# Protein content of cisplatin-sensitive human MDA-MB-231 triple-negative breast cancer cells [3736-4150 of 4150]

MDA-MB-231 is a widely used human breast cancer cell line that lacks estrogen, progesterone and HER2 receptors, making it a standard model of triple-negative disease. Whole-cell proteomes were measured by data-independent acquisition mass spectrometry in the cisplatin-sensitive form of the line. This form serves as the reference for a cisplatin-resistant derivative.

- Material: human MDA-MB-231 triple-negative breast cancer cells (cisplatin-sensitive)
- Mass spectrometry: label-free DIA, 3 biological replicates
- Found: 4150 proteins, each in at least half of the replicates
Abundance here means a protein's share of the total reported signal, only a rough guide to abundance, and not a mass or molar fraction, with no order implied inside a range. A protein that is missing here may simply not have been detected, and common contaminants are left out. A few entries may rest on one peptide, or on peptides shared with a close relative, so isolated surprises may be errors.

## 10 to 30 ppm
- ABT1 (Activator of basal transcription 1)
- ADRM1 (Proteasomal ubiquitin receptor ADRM1)
- AK5 (Adenylate kinase isoenzyme 5)
- AKT1S1 (Proline-rich AKT1 substrate 1)
- ANK2 (Ankyrin-2)
- AR (Androgen receptor)
- ARHGAP22 (Rho GTPase-activating protein 22)
- AS3MT (Arsenite methyltransferase)
- ATG16L1 (Autophagy-related protein 16-1)
- ATG9A (Autophagy-related protein 9A)
- ATOH8 (Transcription factor ATOH8)
- BCKDHA (2-oxoisovalerate dehydrogenase subunit alpha, mitochondrial)
- CA13 (Carbonic anhydrase 13)
- CBL (E3 ubiquitin-protein ligase CBL)
- CHD8 (Chromodomain-helicase-DNA-binding protein 8)
- CHPF (Chondroitin sulfate synthase 2)
- CKS1B (Cyclin-dependent kinases regulatory subunit 1)
- COX11 (Cytochrome c oxidase assembly protein COX11, mitochondrial)
- CRTAP (Cartilage-associated protein)
- DBR1 (Lariat debranching enzyme)
- DCAF1 (DDB1- and CUL4-associated factor 1)
- DCAF5 (DDB1- and CUL4-associated factor 5)
- DHX8 (ATP-dependent RNA helicase DHX8)
- DIP2C (Disco-interacting protein 2 homolog C)
- DUSP3 (Dual specificity protein phosphatase 3)
- FBXO30 (F-box only protein 30)
- FIGNL1 (Fidgetin-like protein 1)
- GARRE1 (Granule associated Rac and RHOG effector protein 1)
- GDE1 (Glycerophosphodiester phosphodiesterase 1)
- GDPD1 (Lysophospholipase D GDPD1)
- GPAM (Glycerol-3-phosphate acyltransferase 1, mitochondrial)
- GTF2E1 (General transcription factor IIE subunit 1)
- HEATR5A (HEAT repeat-containing protein 5A)
- HEATR6 (HEAT repeat-containing protein 6)
- HYCC1 (Hyccin)
- LRRC8A (Volume-regulated anion channel subunit LRRC8A)
- MACO1 (Macoilin)
- ME3 (NADP-dependent malic enzyme, mitochondrial)
- MED17 (Mediator of RNA polymerase II transcription subunit 17)
- MED24 (Mediator of RNA polymerase II transcription subunit 24)
- METTL13 (eEF1A lysine and N-terminal methyltransferase)
- METTL3 (N(6)-adenosine-methyltransferase catalytic subunit METTL3)
- MPDU1 (Mannose-P-dolichol utilization defect 1 protein)
- MRPL47 (Large ribosomal subunit protein uL29m)
- NACA2 (Nascent polypeptide-associated complex subunit alpha-2)
- NACC1 (Nucleus accumbens-associated protein 1)
- NDC1 (Nucleoporin NDC1)
- NEK6 (Serine/threonine-protein kinase Nek6)
- NELFB (Negative elongation factor B)
- NELFE (Negative elongation factor E)
- NEURL4 (Neuralized-like protein 4)
- NIPBL (Nipped-B-like protein)
- NSMCE4A (Non-structural maintenance of chromosomes element 4 homolog A)
- NTAN1 (Protein N-terminal asparagine amidohydrolase)
- PCBP4 (Poly(rC)-binding protein 4)
- PEX13 (Peroxisomal membrane protein PEX13)
- PLXNA1 (Plexin-A1)
- PMM1 (Phosphomannomutase 1)
- POLE2 (DNA polymerase epsilon subunit 2)
- PPP6R1 (Serine/threonine-protein phosphatase 6 regulatory subunit 1)
- PTPN1 (Tyrosine-protein phosphatase non-receptor type 1)
- PTPRS (Receptor-type tyrosine-protein phosphatase S)
- RALGAPB (Ral GTPase-activating protein subunit beta)
- RASAL2 (Ras GTPase-activating protein nGAP)
- RELCH (RAB11-binding protein RELCH)
- RIF1 (Telomere-associated protein RIF1)
- RNF123 (E3 ubiquitin-protein ligase RNF123)
- RPP38 (Ribonuclease P protein subunit p38)
- RSBN1 (Lysine-specific demethylase 9)
- SAFB2 (Scaffold attachment factor B2)
- SDC4 (Syndecan-4)
- SEC61G (Protein transport protein Sec61 subunit gamma)
- SFT2D2 (Vesicle transport protein SFT2B)
- SIDT2 (SID1 transmembrane family member 2)
- SIPA1L1 (Signal-induced proliferation-associated 1-like protein 1)
- SLC12A9 (Solute carrier family 12 member 9)
- SNAP29 (Synaptosomal-associated protein 29)
- SNIP1 (Smad nuclear-interacting protein 1)
- SPECC1L (Cytospin-A)
- STEEP1 (STING ER exit protein)
- SUDS3 (Sin3 histone deacetylase corepressor complex component SDS3)
- SUMO3 (Small ubiquitin-related modifier 3)
- SUZ12 (Polycomb protein SUZ12)
- THOC5 (THO complex subunit 5)
- TIMM10B (Mitochondrial import inner membrane translocase subunit Tim10 B)
- TLE5 (TLE family member 5)
- TMEM30A (Cell cycle control protein 50A)
- TMF1 (TATA element modulatory factor)
- TPRG1L (Tumor protein p63-regulated gene 1-like protein)
- TRIP11 (Thyroid receptor-interacting protein 11)
- TSC2 (Tuberin)
- TTC5 (Tetratricopeptide repeat protein 5)
- TUBGCP2 (Gamma-tubulin complex component 2)
- UBE2G1 (Ubiquitin-conjugating enzyme E2 G1)
- UBQLN1 (Ubiquilin-1)
- UBR3 (E3 ubiquitin-protein ligase UBR3)
- UCK1 (Uridine-cytidine kinase 1)
- UPF3B (Regulator of nonsense transcripts 3B)
- VPS39 (Vam6/Vps39-like protein)
- VPS72 (Vacuolar protein sorting-associated protein 72 homolog)
- VWA5A (von Willebrand factor A domain-containing protein 5A)
- ZMYM2 (Zinc finger MYM-type protein 2)

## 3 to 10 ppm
- AAR2 (Protein AAR2 homolog)
- AARS2 (Alanine--tRNA ligase, mitochondrial)
- ABCB11 (Bile salt export pump)
- ABHD14B (Putative protein-lysine deacylase ABHD14B)
- ABLIM1 (Actin-binding LIM protein 1)
- ACBD5/ACBD4 (Acyl-CoA-binding domain-containing protein 5)
- ACSS2 (Acetyl-coenzyme A synthetase, cytoplasmic)
- ADCK1 (AarF domain-containing protein kinase 1)
- AKT2 (RAC-beta serine/threonine-protein kinase)
- ANAPC13 (Anaphase-promoting complex subunit 13)
- ANK1 (Ankyrin-1)
- APAF1 (Apoptotic protease-activating factor 1)
- APPL2 (DCC-interacting protein 13-beta)
- ARFGEF1 (Brefeldin A-inhibited guanine nucleotide-exchange protein 1)
- ARHGAP42 (Rho GTPase-activating protein 42)
- ARL15 (ADP-ribosylation factor-like protein 15)
- ARL6 (ADP-ribosylation factor-like protein 6)
- ARMC1 (Armadillo repeat-containing protein 1)
- ARMH3 (Armadillo-like helical domain-containing protein 3)
- B3GAT3 (Galactosylgalactosylxylosylprotein 3-beta-glucuronosyltransferase 3)
- B4GALT1 (Beta-1,4-galactosyltransferase 1)
- B4GALT7 (Beta-1,4-galactosyltransferase 7)
- BCS1L (Mitochondrial chaperone BCS1)
- BMI1/PCGF2 (Polycomb complex protein BMI-1)
- BOD1L1 (Biorientation of chromosomes in cell division protein 1-like 1)
- BOD1L2/BOD1 (Biorientation of chromosomes in cell division protein 1-like 2)
- BRD1 (Bromodomain-containing protein 1)
- BRD7 (Bromodomain-containing protein 7)
- BRMS1L (Breast cancer metastasis-suppressor 1-like protein)
- BSDC1 (BSD domain-containing protein 1)
- BUD23 (18S rRNA (guanine-N(7))-methyltransferase)
- C1orf50 (Uncharacterized protein C1orf50)
- C7orf25 (UPF0415 protein C7orf25)
- CALCOCO1 (Calcium-binding and coiled-coil domain-containing protein 1)
- CARS2 (Probable cysteine--tRNA ligase, mitochondrial)
- CAVIN2 (Caveolae-associated protein 2)
- CCN1 (CCN family member 1)
- CDAN1 (Codanin-1)
- CDC37L1 (Hsp90 co-chaperone Cdc37-like 1)
- CDCA7L/CDCA7 (Cell division cycle-associated 7-like protein)
- CERS5 (Ceramide synthase 5)
- CHD1L (Chromodomain-helicase-DNA-binding protein 1-like)
- CHTF18 (Chromosome transmission fidelity protein 18 homolog)
- CIAO2A (Cytosolic iron-sulfur assembly component 2A)
- CLCN6 (H(+)/Cl(-) exchange transporter 6)
- CLK1/CLK4 (Dual specificity protein kinase CLK1)
- CMSS1 (Protein CMSS1)
- CNNM3 (Metal transporter CNNM3)
- COG1 (Conserved oligomeric Golgi complex subunit 1)
- COMMD10 (COMM domain-containing protein 10)
- COPZ2 (Coatomer subunit zeta-2)
- CP (Ceruloplasmin)
- CPEB4 (Cytoplasmic polyadenylation element-binding protein 4)
- CUL7 (Cullin-7)
- CWC22 (Pre-mRNA-splicing factor CWC22 homolog)
- CYFIP2 (Cytoplasmic FMR1-interacting protein 2)
- DDHD2 (Triacylglycerol hydrolase DDHD2)
- DENND2B (DENN domain-containing protein 2B)
- DGKE (Diacylglycerol kinase epsilon)
- DHRS7B (Dehydrogenase/reductase SDR family member 7B)
- DIAPH3 (Protein diaphanous homolog 3)
- DLGAP5 (Disks large-associated protein 5)
- DNA2 (DNA replication ATP-dependent helicase/nuclease DNA2)
- DNAJC17 (DnaJ homolog subfamily C member 17)
- EDEM3 (ER degradation-enhancing alpha-mannosidase-like protein 3)
- EEFSEC (Selenocysteine-specific elongation factor)
- EMSY (BRCA2-interacting transcriptional repressor EMSY)
- ERAP1 (Endoplasmic reticulum aminopeptidase 1)
- ERBB2 (Receptor tyrosine-protein kinase erbB-2)
- ERCC1 (DNA excision repair protein ERCC-1)
- ERI1 (3'-5' exoribonuclease 1)
- ERLEC1 (Endoplasmic reticulum lectin 1)
- EXOC6B (Exocyst complex component 6B)
- FAIM (Fas apoptotic inhibitory molecule 1)
- FAM118B (Protein FAM118B)
- FAM184A (Protein FAM184A)
- FAM8A1 (Protein FAM8A1)
- FANCI (Fanconi anemia group I protein)
- FEZ2 (Fasciculation and elongation protein zeta-2)
- FRRS1 (Ferric-chelate reductase 1)
- GBE1 (1,4-alpha-glucan-branching enzyme)
- GDAP2 (Ganglioside-induced differentiation-associated protein 2)
- GEMIN2 (Gem-associated protein 2)
- GJA1 (Gap junction alpha-1 protein)
- GLT8D1 (Glycosyltransferase 8 domain-containing protein 1)
- GOLT1B (Vesicle transport protein GOT1B)
- GPATCH8 (G patch domain-containing protein 8)
- GRAMD4 (GRAM domain-containing protein 4)
- GTPBP2 (GTP-binding protein 2)
- HDAC3 (Histone deacetylase 3)
- HERC1 (Probable E3 ubiquitin-protein ligase HERC1)
- HIF1AN (Hypoxia-inducible factor 1-alpha inhibitor)
- IGF1R (Insulin-like growth factor 1 receptor)
- INTS15 (Integrator complex subunit 15)
- INTS5 (Integrator complex subunit 5)
- IP6K1 (Inositol hexakisphosphate kinase 1)
- IRGQ (Immunity-related GTPase family Q protein)
- IRS2 (Insulin receptor substrate 2)
- ITFG1 (T-cell immunomodulatory protein)
- ITGB7 (Integrin beta-7)
- JADE1 (Protein Jade-1)
- KANSL2 (KAT8 regulatory NSL complex subunit 2)
- KATNB1 (Katanin p80 WD40 repeat-containing subunit B1)
- KCMF1 (E3 ubiquitin-protein ligase KCMF1)
- KIF3A (Kinesin-like protein KIF3A)
- KIF3B (Kinesin-like protein KIF3B)
- KLHDC4 (Kelch domain-containing protein 4)
- KMT2A (Histone-lysine N-methyltransferase 2A)
- KNTC1 (Kinetochore-associated protein 1)
- LAMA3 (Laminin subunit alpha-3)
- LAMB2 (Laminin subunit beta-2)
- LHFPL6 (LHFPL tetraspan subfamily member 6 protein)
- LMAN2L (VIP36-like protein)
- LONP2 (Lon protease homolog 2, peroxisomal)
- LRP10 (Low-density lipoprotein receptor-related protein 10)
- LYPLAL1 (Lysophospholipase-like protein 1)
- LZTR1 (Leucine-zipper-like transcriptional regulator 1)
- MADD (MAP kinase-activating death domain protein)
- MAP2K7 (Dual specificity mitogen-activated protein kinase kinase 7)
- MAP3K20 (Mitogen-activated protein kinase kinase kinase 20)
- MAP3K7 (Mitogen-activated protein kinase kinase kinase 7)
- MAPK8 (Mitogen-activated protein kinase 8)
- MCUB (Calcium uniporter regulatory subunit MCUb, mitochondrial)
- MED15 (Mediator of RNA polymerase II transcription subunit 15)
- MED18 (Mediator of RNA polymerase II transcription subunit 18)
- MED8 (Mediator of RNA polymerase II transcription subunit 8)
- MEF2D (Myocyte-specific enhancer factor 2D)
- MGRN1 (E3 ubiquitin-protein ligase MGRN1)
- MLST8 (Target of rapamycin complex subunit LST8)
- MNAT1 (CDK-activating kinase assembly factor MAT1)
- MPC2 (Mitochondrial pyruvate carrier 2)
- MPI (Mannose-6-phosphate isomerase)
- MRPL20 (Large ribosomal subunit protein bL20m)
- MRPL21 (Large ribosomal subunit protein bL21m)
- MRPL22 (Large ribosomal subunit protein uL22m)
- MRPS34 (Small ribosomal subunit protein mS34)
- MTFP1 (Mitochondrial fission process protein 1)
- MTFR1L (Mitochondrial fission regulator 1-like)
- MTMR9 (Myotubularin-related protein 9)
- MUL1 (Mitochondrial ubiquitin ligase activator of NFKB 1)
- MYCBP2 (E3 ubiquitin-protein ligase MYCBP2)
- MYO7A (Unconventional myosin-VIIa)
- NAB2 (NGFI-A-binding protein 2)
- NBR1 (Next to BRCA1 gene 1 protein)
- NCK2 (Cytoplasmic protein NCK2)
- NF1 (Neurofibromin)
- NHLRC1 (E3 ubiquitin-protein ligase NHLRC1)
- NKAPL/NKAP (NKAP-like protein)
- NME6 (Nucleoside diphosphate kinase 6)
- NR2C2 (Nuclear receptor subfamily 2 group C member 2)
- NUDT19 (Acyl-coenzyme A diphosphatase NUDT19)
- OSBPL3 (Oxysterol-binding protein-related protein 3)
- OTUD4 (OTU domain-containing protein 4)
- P3H3 (Prolyl 3-hydroxylase 3)
- PAPOLG (Poly(A) polymerase gamma)
- PARG (Poly(ADP-ribose) glycohydrolase)
- PCDHGC3 (Protocadherin gamma-C3)
- PDGFRA (Platelet-derived growth factor receptor alpha)
- PDPR (Pyruvate dehydrogenase phosphatase regulatory subunit, mitochondrial)
- PEX16 (Peroxisomal membrane protein PEX16)
- PFKFB2/PFKFB1/PFKFB4 (6-phosphofructo-2-kinase/fructose-2,6-bisphosphatase 2)
- PHF12 (PHD finger protein 12)
- PIBF1 (Progesterone-induced-blocking factor 1)
- PIK3R1 (Phosphatidylinositol 3-kinase regulatory subunit alpha)
- PITHD1 (PITH domain-containing protein 1)
- PKP4 (Plakophilin-4)
- PLEKHA1 (Pleckstrin homology domain-containing family A member 1)
- PLEKHH3 (Pleckstrin homology domain-containing family H member 3)
- PLPP2 (Phospholipid phosphatase 2)
- PLXND1 (Plexin-D1)
- PNPLA2 (Patatin-like phospholipase domain-containing protein 2)
- PPIP5K1 (Inositol hexakisphosphate and diphosphoinositol-pentakisphosphate kinase 1)
- PPP1R21 (Protein phosphatase 1 regulatory subunit 21)
- PPP4R3B (Serine/threonine-protein phosphatase 4 regulatory subunit 3B)
- PRRX1 (Paired mesoderm homeobox protein 1)
- PTGES2 (Prostaglandin E synthase 2)
- PTGR2 (Prostaglandin reductase 2)
- PTPN21 (Tyrosine-protein phosphatase non-receptor type 21)
- PYCR2 (Pyrroline-5-carboxylate reductase 2)
- PYGM (Glycogen phosphorylase, muscle form)
- RAB3C (Ras-related protein Rab-3C)
- RABL6 (Rab-like protein 6)
- RALGAPA1 (Ral GTPase-activating protein subunit alpha-1)
- RANBP6 (Ran-binding protein 6)
- RAP1GAP (Rap1 GTPase-activating protein 1)
- RAPGEF1 (Rap guanine nucleotide exchange factor 1)
- RAPGEF2 (Rap guanine nucleotide exchange factor 2)
- RINT1 (RAD50-interacting protein 1)
- RMND5A (E3 ubiquitin-protein transferase RMND5A)
- RNF214 (RING finger protein 214)
- RNF216 (E3 ubiquitin-protein ligase RNF216)
- RNF25 (E3 ubiquitin-protein ligase RNF25)
- ROGDI (Protein rogdi homolog)
- RPS6KA1 (Ribosomal protein S6 kinase alpha-1)
- RSBN1L (Lysine-specific demethylase RSBN1L)
- RSF1 (Remodeling and spacing factor 1)
- RUNX2 (Runt-related transcription factor 2)
- S100B (Protein S100-B)
- SBF2 (Myotubularin-related protein 13)
- SDCBP (Syntenin-1)
- SETDB1 (Histone-lysine N-methyltransferase SETDB1)
- SH3BP1 (SH3 domain-binding protein 1)
- SLC16A1 (Monocarboxylate transporter 1)
- SLC1A3 (Excitatory amino acid transporter 1)
- SLC30A1 (Proton-coupled zinc antiporter SLC30A1)
- SLMAP (Sarcolemmal membrane-associated protein)
- SMAD4 (Mothers against decapentaplegic homolog 4)
- SMARCD1 (SWI/SNF-related matrix-associated actin-dependent regulator of chromatin subfamily D member 1)
- SMPD1 (Sphingomyelin phosphodiesterase)
- SORD (Sorbitol dehydrogenase)
- SOS1 (Son of sevenless homolog 1)
- SP2 (Transcription factor Sp2)
- SS18 (Protein SSXT)
- STAT5B (Signal transducer and activator of transcription 5B)
- STON2 (Stonin-2)
- STX3 (Syntaxin-3)
- STX5 (Syntaxin-5)
- SUFU (Suppressor of fused homolog)
- SUV39H1 (Histone-lysine N-methyltransferase SUV39H1)
- SVIL (Supervillin)
- SYNE2 (Nesprin-2)
- SYNRG (Synergin gamma)
- TADA1 (Transcriptional adapter 1)
- TAF6 (Transcription initiation factor TFIID subunit 6)
- TBC1D22A (TBC1 domain family member 22A)
- TBC1D4 (TBC1 domain family member 4)
- TBL1Y (F-box-like/WD repeat-containing protein TBL1Y)
- TCF12 (Transcription factor 12)
- TEAD1 (Transcriptional enhancer factor TEF-1)
- TFCP2 (Alpha-globin transcription factor CP2)
- THOC1 (THO complex subunit 1)
- THOC3 (THO complex subunit 3)
- TIA1 (Cytotoxic granule associated RNA binding protein TIA1)
- TIMELESS (Protein timeless homolog)
- TIMM17A (Mitochondrial import inner membrane translocase subunit Tim17-A)
- TIPIN (TIMELESS-interacting protein)
- TKFC (Triokinase/FMN cyclase)
- TKTL2 (Transketolase-like protein 2)
- TMA16 (Translation machinery-associated protein 16)
- TMED1 (Transmembrane emp24 domain-containing protein 1)
- TMEM205 (Transmembrane protein 205)
- TMOD1 (Tropomodulin-1)
- TMT1A (Thiol S-methyltransferase TMT1A)
- TNIP1 (TNFAIP3-interacting protein 1)
- TOM1 (Target of Myb1 membrane trafficking protein)
- TP53BP1 (TP53-binding protein 1)
- TRAPPC11 (Trafficking protein particle complex subunit 11)
- TRAPPC12 (Trafficking protein particle complex subunit 12)
- TRIM24 (Transcription intermediary factor 1-alpha)
- TRPC4AP (Short transient receptor potential channel 4-associated protein)
- TSC22D2 (TSC22 domain family protein 2)
- TYMS (Thymidylate synthase)
- UBAP1 (Ubiquitin-associated protein 1)
- UBP1 (Upstream-binding protein 1)
- UBXN6 (UBX domain-containing protein 6)
- UGT2B11/UGT2B4/UGT2B7/… (UDP-glucuronosyltransferase 2B11)
- UQCC1 (Ubiquinol-cytochrome c reductase complex assembly factor 1)
- URB1 (Nucleolar pre-ribosomal-associated protein 1)
- USP16 (Ubiquitin carboxyl-terminal hydrolase 16)
- USP25 (Ubiquitin carboxyl-terminal hydrolase 25)
- UXS1 (UDP-glucuronic acid decarboxylase 1)
- VEZF1 (Vascular endothelial zinc finger 1)
- VIPAS39 (Spermatogenesis-defective protein 39 homolog)
- VMA12 (Vacuolar ATPase assembly protein VMA12)
- VPS28 (Vacuolar protein sorting-associated protein 28 homolog)
- VPS41 (Vacuolar protein sorting-associated protein 41 homolog)
- VPS53 (Vacuolar protein sorting-associated protein 53 homolog)
- WBP4 (WW domain-binding protein 4)
- WDR13 (WD repeat-containing protein 13)
- WDR83 (WD repeat domain-containing protein 83)
- XRN1 (5'-3' exoribonuclease 1)
- ZFPM2 (Zinc finger protein ZFPM2)
- ZFYVE27 (Protrudin)
- ZNF12 (Zinc finger protein 12)
- ZNF148 (Zinc finger protein 148)
- ZNF25/ZNF585B/ZNF585A/… (Zinc finger protein 25)
- ZNF771 (Zinc finger protein 771)

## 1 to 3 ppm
- ANKRD52 (Serine/threonine-protein phosphatase 6 regulatory ankyrin repeat subunit C)
- ARID2 (AT-rich interactive domain-containing protein 2)
- C17orf75 (Protein Njmu-R1)
- CCNY (Cyclin-Y)
- CDC20 (Cell division cycle protein 20 homolog)
- CDC42SE1 (CDC42 small effector protein 1)
- CDYL2 (Chromodomain Y-like protein 2)
- CHAMP1 (Chromosome alignment-maintaining phosphoprotein 1)
- DNAJC1 (DnaJ homolog subfamily C member 1)
- FILIP1L (Filamin A-interacting protein 1-like)
- FMNL2 (Formin-like protein 2)
- KCTD10 (BTB/POZ domain-containing adapter for CUL3-mediated RhoA degradation protein 3)
- LEPROT (Leptin receptor gene-related protein)
- MIEF1 (Mitochondrial dynamics protein MIEF1)
- MIOS (GATOR2 complex protein MIOS)
- MRC2 (C-type mannose receptor 2)
- MTMR6 (Phosphatidylinositol-3,5-bisphosphate 3-phosphatase MTMR6)
- NOL6 (Nucleolar protein 6)
- PABPC1L2A (Polyadenylate-binding protein 1-like 2)
- PCCA (Propionyl-CoA carboxylase alpha chain, mitochondrial)
- PDCD2L (Programmed cell death protein 2-like)
- PRKACG (cAMP-dependent protein kinase catalytic subunit gamma)
- RAB6D/RAB6C (Ras-related protein Rab-6D)
- RTF2 (Replication termination factor 2)
- SLC23A2 (Solute carrier family 23 member 2)
- SNX24 (Sorting nexin-24)
- STX16 (Syntaxin-16)
- THBS1 (Thrombospondin-1)
- TMEM14C (Transmembrane protein 14C)
- TMEM165 (Putative divalent cation/proton antiporter TMEM165)
- TRABD (TraB domain-containing protein)
- TTK (Dual specificity protein kinase TTK)
- WDR54 (WD repeat-containing protein 54)
- ZBTB14 (Zinc finger and BTB domain-containing protein 14)

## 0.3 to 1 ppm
- DHX32 (Putative pre-mRNA-splicing factor ATP-dependent RNA helicase DHX32)
- MAIP1 (m-AAA protease-interacting protein 1, mitochondrial)